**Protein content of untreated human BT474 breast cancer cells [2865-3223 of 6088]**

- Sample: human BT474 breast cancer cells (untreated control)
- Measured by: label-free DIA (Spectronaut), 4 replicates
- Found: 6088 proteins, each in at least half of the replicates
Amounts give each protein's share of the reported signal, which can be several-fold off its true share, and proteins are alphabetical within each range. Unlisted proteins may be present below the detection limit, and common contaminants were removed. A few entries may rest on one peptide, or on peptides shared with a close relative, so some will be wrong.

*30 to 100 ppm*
- Active breakpoint cluster region-related protein (ABR)
- 3-ketoacyl-CoA thiolase, mitochondrial (ACAA2)
- Cytoplasmic aconitate hydratase (ACO1)
- Actin-related protein 10 (ACTR10)
- Acylphosphatase-2 (ACYP2)
- Adipose-secreted signaling protein (ADISSP)
- Protein ELYS (AHCTF1)
- RAC-beta serine/threonine-protein kinase (AKT2)
- Alpha-methylacyl-CoA racemase (AMACR)
- N-acetylglucosamine-6-phosphate deacetylase (AMDHD2)
- Archaemetzincin-2 (AMZ2)
- Anaphase-promoting complex subunit 7 (ANAPC7)
- Ankyrin repeat domain-containing protein 17 (ANKRD17)
- Serine/threonine-protein kinase A-Raf (ARAF)
- Arf-GAP with Rho-GAP domain, ANK repeat and PH domain-containing protein 1 (ARAP1)
- Brefeldin A-inhibited guanine nucleotide-exchange protein 3 (ARFGEF3)
- AT-rich interactive domain-containing protein 1A (ARID1A)
- PRA1 family protein 3 (ARL6IP5)
- Armadillo repeat-containing protein 6 (ARMC6)
- cAMP-regulated phosphoprotein 19 (ARPP19)
- Arylsulfatase A (ARSA)
- Arf-GAP with SH3 domain, ANK repeat and PH domain-containing protein 2 (ASAP2)
- Activating signal cointegrator 1 complex subunit 1 (ASCC1)
- Histone chaperone ASF1A (ASF1A)
- Set1/Ash2 histone methyltransferase complex subunit ASH2 (ASH2L)
- Autophagy protein 5 (ATG5)
- Serine-protein kinase ATM (ATM)
- Sodium/potassium-transporting ATPase subunit alpha-1 (ATP1A1)
- ATP synthase F(1) complex subunit delta, mitochondrial (ATP5F1D)
- V-type proton ATPase subunit d 1 (ATP6V0D1)
- ATP synthase mitochondrial F1 complex assembly factor 1 (ATPAF1)
- Ataxin-3 (ATXN3)
- BAG family molecular chaperone regulator 3 (BAG3)
- Breast cancer anti-estrogen resistance protein 1 (BCAR1)
- BRCA2 and CDKN1A-interacting protein (BCCIP)
- Integrator complex assembly factor BRAT1 (BRAT1)
- Lys-63-specific deubiquitinase BRCC36 (BRCC3)
- Bystin (BYSL)
- Calcium-binding and coiled-coil domain-containing protein 2 (CALCOCO2)
- Calcium/calmodulin-dependent protein kinase type II subunit gamma (CAMK2G)
- Calmodulin-regulated spectrin-associated protein 3 (CAMSAP3)
- Calpain-7 (CAPN7)
- Coiled-coil domain-containing protein 22 (CCDC22)
- Coiled-coil domain-containing protein 25 (CCDC25)
- CD276 antigen (CD276)
- Serine/threonine-protein kinase MRCK beta (CDC42BPB)
- CDK5 regulatory subunit-associated protein 3 (CDK5RAP3)
- Cyclin-dependent kinase 7 (CDK7)
- Centromere protein F (CENPF)
- CGG triplet repeat-binding protein 1 (CGGBP1)
- Small ribosomal subunit protein mS37 (CHCHD1)
- Coiled-coil-helix-coiled-coil-helix domain-containing protein 5 (CHCHD5)
- Choline kinase alpha (CHKA)
- Cytosolic iron-sulfur assembly component 2B (CIAO2B)
- Cyclin-dependent kinases regulatory subunit 2 (CKS2)
- Mitochondrial disaggregase (CLPB)
- ATP-dependent Clp protease proteolytic subunit, mitochondrial (CLPP)
- Protein cornichon homolog 4 (CNIH4)
- Collagen alpha-1(XXVII) chain (COL27A1)
- Ubiquinone biosynthesis monooxygenase COQ6, mitochondrial (COQ6)
- Ubiquinone biosynthesis protein COQ9, mitochondrial (COQ9)
- Cytochrome c oxidase subunit 4 isoform 1, mitochondrial (COX4I1)
- CREB-regulated transcription coactivator 1 (CRTC1)
- Quinone oxidoreductase-like protein 1 (CRYZL1)
- Cystatin-C (CST3)
- Cystatin-S (CST4)
- Beta-catenin-interacting protein 1 (CTNNBIP1)
- Cytochrome b5 type B (CYB5B)
- Death-associated protein 1 (DAP)
- Death domain-associated protein 6 (DAXX)
- DDB1- and CUL4-associated factor 5 (DCAF5)
- DCN1-like protein 5 (DCUN1D5)
- ATP-dependent RNA helicase DDX50 (DDX50)
- Decreased expression in renal and prostate cancer protein (DERPC)
- 7-dehydrocholesterol reductase (DHCR7)
- Deoxyhypusine synthase (DHPS)
- ATP-dependent RNA helicase DHX30 (DHX30)
- Putative ATP-dependent RNA helicase DHX57 (DHX57)
- Dynein axonemal assembly factor 10 (DNAAF10)
- Dedicator of cytokinesis protein 3 (DOCK3)
- Diphthine methyl ester synthase (DPH5)
- Dual specificity tyrosine-phosphorylation-regulated kinase 1A (DYRK1A/DYRK1B)
- Embryonal Fyn-associated substrate (EFS)
- Mitochondrial enolase superfamily member 1 (ENOSF1)
- Epithelial cell adhesion molecule (EPCAM)
- GTPase Era, mitochondrial (ERAL1)
- DNA excision repair protein ERCC-6-like (ERCC6L)
- Exocyst complex component 2 (EXOC2)
- Exocyst complex component 3 (EXOC3)
- Exosome complex component 10 (EXOSC10)
- Exosome complex component RRP46 (EXOSC5)
- FAS-associated factor 2 (FAF2)
- F-box only protein 7 (FBXO7)
- FH1/FH2 domain-containing protein 1 (FHOD1)
- FK506-binding protein 15 (FKBP15)
- Flotillin-2 (FLOT2)
- Protein FRG1 (FRG1)
- pre-rRNA 2'-O-ribose RNA methyltransferase FTSJ3 (FTSJ3)
- Cyclin-G-associated kinase (GAK)
- DNA replication complex GINS protein PSF3 (GINS3)
- Glutaminase kidney isoform, mitochondrial (GLS)
- Ganglioside GM2 activator (GM2A)
- Guanine nucleotide-binding protein subunit alpha-13 (GNA13)
- Guanine nucleotide-binding protein-like 1 (GNL1)
- Glucosamine-6-phosphate deaminase 2 (GNPDA2)
- G-patch domain and KOW motifs-containing protein (GPKOW)
- Protein GREB1 (GREB1)
- Delphilin (GRID2IP)
- Gasdermin-D (GSDMD)
- Glutathione S-transferase C-terminal domain-containing protein (GSTCD)
- Transcription initiation factor IIB (GTF2B)
- General transcription factor II-I repeat domain-containing protein 1 (GTF2IRD1)
- GTP-binding protein 4 (GTPBP4)
- Very-long-chain (3R)-3-hydroxyacyl-CoA dehydratase 3 (HACD3)
- Host cell factor 2 (HCFC2)
- Histone deacetylase 3 (HDAC3)
- Haloacid dehalogenase-like hydrolase domain-containing protein 3 (HDHD3)
- Protein Hikeshi (HIKESHI)
- Huntingtin-interacting protein 1 (HIP1)
- Helicase-like transcription factor (HLTF)
- Heme oxygenase 2 (HMOX2)
- Heterogeneous nuclear ribonucleoprotein L-like (HNRNPLL)
- Protein Hook homolog 2 (HOOK2)
- Histone PARylation factor 1 (HPF1)
- Iron-sulfur cluster co-chaperone protein HscB (HSCB)
- Integrator complex subunit 7 (INTS7)
- Importin-8 (IPO8)
- Interleukin-1 receptor-associated kinase 4 (IRAK4)
- Iron-responsive element-binding protein 2 (IREB2)
- Inositol-3-phosphate synthase 1 (ISYNA1)
- Protein IWS1 homolog (IWS1)
- Bifunctional arginine demethylase and lysyl-hydroxylase JMJD6 (JMJD6)
- Lysine-specific demethylase 2B (KDM2B)
- Chromosome-associated kinesin KIF4A (KIF4A)
- Ladinin-1 (LAD1)
- LEM domain-containing protein 2 (LEMD2)
- Lethal(2) giant larvae protein homolog 1 (LLGL1)
- LIM homeobox transcription factor 1-beta (LMX1B)
- Alpha-2-macroglobulin receptor-associated protein (LRPAP1)
- Lipolysis-stimulated lipoprotein receptor (LSR)
- Melanoma-associated antigen D1 (MAGED1)
- Mitogen-activated protein kinase kinase kinase kinase 5 (MAP4K5)
- MAP kinase-activated protein kinase 2 (MAPKAPK2)
- Germinal-center associated nuclear protein (MCM3AP)
- Enoyl-[acyl-carrier-protein] reductase, mitochondrial (MECR)
- Mediator of RNA polymerase II transcription subunit 20 (MED20)
- Mediator of RNA polymerase II transcription subunit 30 (MED30)
- RNA N(6)-adenosine-methyltransferase METTL16 (METTL16)
- Ubiquitin carboxyl-terminal hydrolase MINDY-3 (MINDY3)
- Malectin (MLEC)
- Corrinoid adenosyltransferase MMAB (MMAB)
- Multiple myeloma tumor-associated protein 2 (MMTAG2)
- MORC family CW-type zinc finger protein 1 (MORC1)
- Large ribosomal subunit protein uL11m (MRPL11)
- Large ribosomal subunit protein uL15m (MRPL15)
- Large ribosomal subunit protein bL27m (MRPL27)
- Large ribosomal subunit protein bL34m (MRPL34)
- Large ribosomal subunit protein uL4m (MRPL4)
- Large ribosomal subunit protein mL43 (MRPL43)
- Large ribosomal subunit protein mL54 (MRPL54)
- Mitochondrial fission regulator 2 (MTFR2)
- Multivesicular body subunit 12A (MVB12A)
- Unconventional myosin-Va (MYO5A)
- Myoferlin (MYOF)
- Mitotic-spindle organizing protein 2B (MZT2B)
- Nucleus accumbens-associated protein 1 (NACC1)
- N-acylneuraminate-9-phosphatase (NANP)
- ATP-dependent (S)-NAD(P)H-hydrate dehydratase (NAXD)
- Nicastrin (NCSTN)
- Arginine-hydroxylase NDUFAF5, mitochondrial (NDUFAF5)
- Nectin-4 (NECTIN4)
- Negative elongation factor E (NELFE)
- Nuclear transcription factor Y subunit gamma (NFYC)
- Peptide-N(4)-(N-acetyl-beta-glucosaminyl)asparagine amidase (NGLY1)
- Na(+)/H(+) exchange regulatory cofactor NHE-RF2 (NHERF2)
- NIF3-like protein 1 (NIF3L1)
- Nucleolar complex protein 2 homolog (NOC2L)
- Nuclear receptor subfamily 2 group F member 6 (NR2F6)
- Nuclear exosome regulator NRDE2 (NRDE2)
- Putative NOL1/NOP2/Sun domain family member 5B (NSUN5P1)
- 5'-nucleotidase domain-containing protein 2 (NT5DC2)
- NEDD8 ultimate buster 1 (NUB1)
- Mitochondrial coenzyme A diphosphatase NUDT8 (NUDT8)
- Prolyl 3-hydroxylase OGFOD1 (OGFOD1)
- Dynamin-like GTPase OPA1, mitochondrial (OPA1)
- Oxysterol-binding protein-related protein 11 (OSBPL11)
- Protein PALS1 (PALS1)
- Bifunctional 3'-phosphoadenosine 5'-phosphosulfate synthase 2 (PAPSS2)
- Alpha-parvin (PARVA)
- Protein PAT1 homolog 1 (PATL1)
- 3-phosphoinositide-dependent protein kinase 1 (PDPK1)
- p53 and DNA damage-regulated protein 1 (PDRG1)
- Protein pelota homolog (PELO)
- Peroxisomal targeting signal 1 receptor (PEX5)
- Geranylgeranyl transferase type-1 subunit beta (PGGT1B)
- Polyhomeotic-like protein 2 (PHC2)
- Phosphorylase b kinase gamma catalytic chain, liver/testis isoform (PHKG2)
- Pleckstrin homology-like domain family B member 3 (PHLDB3)
- Pleckstrin homology domain-containing family A member 6 (PLEKHA6)
- Proteolipid protein 2 (PLP2)
- Pleiotropic regulator 1 (PLRG1)
- DNA-directed RNA polymerases I and III subunit RPAC2 (POLR1D)
- POTE ankyrin domain family member F (POTEF)
- Suppressor of SWI4 1 homolog (PPAN)
- Peptidyl-prolyl cis-trans isomerase C (PPIC)
- RING-type E3 ubiquitin-protein ligase PPIL2 (PPIL2)
- Calcineurin subunit B type 1 (PPP3R1)
- Prolyl endopeptidase-like (PREPL)
- Protein kinase C delta type (PRKCD)
- Protein arginine N-methyltransferase 3 (PRMT3)
- Prostamide/prostaglandin F synthase (PRXL2B)
- Rab11 family-interacting protein 1 (RAB11FIP1)
- Ras-related protein Rab-5B (RAB5B)
- Rab GTPase-activating protein 1-like (RABGAP1L)
- Ral GTPase-activating protein subunit alpha-1 (RALGAPA1)
- Pre-mRNA-splicing factor RBM22 (RBM22)
- Probable RNA-binding protein 23 (RBM23)
- RNA-binding protein 5 (RBM5)
- Reticulocalbin-2 (RCN2)
- Ribonuclease H2 subunit C (RNASEH2C)
- E3 ubiquitin-protein ligase RNF14 (RNF14)
- E3 ubiquitin-protein ligase RNF31 (RNF31)
- mRNA-capping enzyme (RNGTT)
- Ribosomal protein eL42-like (RPL36AL)
- Ribonuclease P protein subunit p30 (RPP30)
- Ribosomal RNA processing protein 1 homolog B (RRP1B)
- Ribosome biogenesis regulatory protein homolog (RRS1)
- Protein S100-P (S100P)
- Protein SAAL1 (SAAL1)
- Protein strawberry notch homolog 1 (SBNO1)
- Sex comb on midleg-like protein 2 (SCML2)
- Syntenin-1 (SDCBP)
- Sedoheptulokinase (SHPK)
- Signal-induced proliferation-associated 1-like protein 3 (SIPA1L3)
- NAD-dependent protein deacylase sirtuin-5, mitochondrial (SIRT5)
- Superkiller complex protein 2 (SKIC2)
- Kanadaptin (SLC4A1AP)
- Stromal membrane-associated protein 1 (SMAP1)
- Nonsense-mediated mRNA decay factor SMG9 (SMG9)
- Survival motor neuron protein (SMN1)
- Beta-2-syntrophin (SNTB2)
- SNW domain-containing protein 1 (SNW1)
- Steroid receptor RNA activator 1 (SRA1)
- Serine/arginine-rich splicing factor 10 (SRSF10)
- Serine/arginine-rich splicing factor 4 (SRSF4)
- Sulfiredoxin-1 (SRXN1)
- Putative protein FAM10A5 (ST13P5)
- STAM-binding protein (STAMBP)
- Signal-transducing adaptor protein 2 (STAP2)
- Serine/threonine-protein kinase 3 (STK3)
- Serine/threonine-protein kinase 38 (STK38)
- Striatin-interacting protein 1 (STRIP1)
- Striatin (STRN)
- Sin3 histone deacetylase corepressor complex component SDS3 (SUDS3)
- ATP-dependent RNA helicase SUPV3L1, mitochondrial (SUPV3L1)
- TATA-binding protein-associated factor 2N (TAF15)
- Serine/threonine-protein kinase TAO1 (TAOK1)
- Serine/threonine-protein kinase TAO3 (TAOK3)
- TBC1 domain family member 4 (TBC1D4)
- TBC1 domain family member 9B (TBC1D9B)
- Tandem C2 domains nuclear protein (TC2N)
- Transcription elongation factor A protein-like 3 (TCEAL3)
- Very-long-chain enoyl-CoA reductase (TECR)
- Threonine synthase-like 1 (THNSL1)
- THO complex subunit 7 (THOC7)
- Treslin (TICRR)
- Mitochondrial import inner membrane translocase subunit Tim8 B (TIMM8B)
- TLE family member 5 (TLE5)
- Transmembrane emp24 domain-containing protein 10 (TMED10)
- Target of Myb1 membrane trafficking protein (TOM1)
- Protein TOPAZ1 (TOPAZ1)
- Tumor necrosis factor receptor type 1-associated DEATH domain protein (TRADD)
- TRAF-type zinc finger domain-containing protein 1 (TRAFD1)
- Trafficking protein particle complex subunit 9 (TRAPPC9)
- E3 ubiquitin-protein ligase TRIM11 (TRIM11)
- E3 ubiquitin-protein ligase TRIM32 (TRIM32)
- Short transient receptor potential channel 4-associated protein (TRPC4AP)
- TSC22 domain family protein 1 (TSC22D1)
- tRNA-splicing endonuclease subunit Sen34 (TSEN34)
- Tetraspanin-13 (TSPAN13)
- Tetratricopeptide repeat protein 39A (TTC39A)
- Non-receptor tyrosine-protein kinase TYK2 (TYK2)
- Ubiquitin-conjugating enzyme E2 G1 (UBE2G1)
- Ubiquitin-protein ligase E3C (UBE3C)
- E3 ubiquitin-protein ligase UBR1 (UBR1)
- Ubiquitin-conjugating enzyme E2 variant 3 (UEVLD)
- Regulator of nonsense transcripts 2 (UPF2)
- Ubiquitin carboxyl-terminal hydrolase 4 (USP4)
- Ubiquitin carboxyl-terminal hydrolase 8 (USP8)
- Utrophin (UTRN)
- Protein VAC14 homolog (VAC14)
- Vimentin (VIM)
- Vacuolar protein sorting-associated protein 37B (VPS37B)
- Vam6/Vps39-like protein (VPS39)
- Vacuolar protein sorting-associated protein 45 (VPS45)
- Serine/threonine-protein kinase VRK1 (VRK1)
- WW domain-containing adapter protein with coiled-coil (WAC)
- Putative WAS protein family homolog 3 (WASH3P/WASH2P)
- WASH complex subunit 3 (WASHC3)
- WASH complex subunit 4 (WASHC4)
- WD repeat and FYVE domain-containing protein 1 (WDFY1)
- Wolframin (WFS1)
- Exportin-4 (XPO4)
- Protein archease (ZBTB8OS)
- AN1-type zinc finger protein 6 (ZFAND6)
- E3 ubiquitin-protein ligase ZNRF2 (ZNRF2)
- Zinc finger protein ZPR1 (ZPR1)
- Protein zyg-11 homolog B (ZYG11B)

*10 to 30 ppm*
- Alanine--tRNA ligase, mitochondrial (AARS2)
- Gamma-adducin (ADD3)
- Adenosylhomocysteinase 3 (AHCYL2)
- A-kinase anchor protein 8-like (AKAP8L)
- UPF0488 protein C8orf33 (C8orf33)
- CD81 antigen (CD81)
- Translation initiation factor eIF2 assembly protein (CDC123)
- Cyclin-dependent kinase 2-associated protein 1 (CDK2AP1)
- Serine/threonine-protein phosphatase CPPED1 (CPPED1)
- Probable ATP-dependent RNA helicase DDX47 (DDX47)
- Ena/VASP-like protein (EVL)
- 1,4-alpha-glucan-branching enzyme (GBE1)
- HIRA-interacting protein 3 (HIRIP3)
- Protein Hook homolog 3 (HOOK3)
- Insulin-like growth factor-binding protein 2 (IGFBP2)
- Integrator complex subunit 8 (INTS8)
- Integrator complex subunit 9 (INTS9)
- Lysine-specific demethylase 4A (KDM4A)
- Lysine-specific demethylase 4B (KDM4B)
- Ribosomal biogenesis protein LAS1L (LAS1L)
- Inner nuclear membrane protein Man1 (LEMD3)
- Mediator of RNA polymerase II transcription subunit 4 (MED4)
- Protein ENL (MLLT1)
- Large ribosomal subunit protein uL3m (MRPL3)
- Large ribosomal subunit protein mL48 (MRPL48)
- Large ribosomal subunit protein bL9m (MRPL9)
- Condensin complex subunit 3 (NCAPG)
- Nuclear factor NF-kappa-B p100 subunit (NFKB2)
- ADP-ribose pyrophosphatase, mitochondrial (NUDT9)
- Phosphatase and actin regulator 4 (PHACTR4)
- DNA polymerase delta subunit 3 (POLD3)
- Phosphatidylinositol 3,4,5-trisphosphate 3-phosphatase and dual-specificity protein phosphatase PTEN (PTEN)
- RNA-binding protein 42 (RBM42)
- RecQ-mediated genome instability protein 2 (RMI2)
- Regulatory-associated protein of mTOR (RPTOR)
- Ribosomal RNA-processing protein 8 (RRP8)
- SAC3 domain-containing protein 1 (SAC3D1)
- Secernin-3 (SCRN3)
- Solute carrier family 12 member 2 (SLC12A2)
- Anion exchange protein 2 (SLC4A2)
- Sperm-associated antigen 7 (SPAG7)
- Syntaxin-17 (STX17)
- TBC1 domain family member 22A (TBC1D22A)
- Protein THEM6 (THEM6)
- Voltage-gated monoatomic cation channel TMEM109 (TMEM109)
- Tubulin polymerization-promoting protein (TPPP)
- Activating signal cointegrator 1 (TRIP4)
- Tetratricopeptide repeat protein 9C (TTC9C)
- Tuftelin (TUFT1)
- Non-selective voltage-gated ion channel VDAC1 (VDAC1)
- Vacuolar protein sorting-associated protein 37C (VPS37C)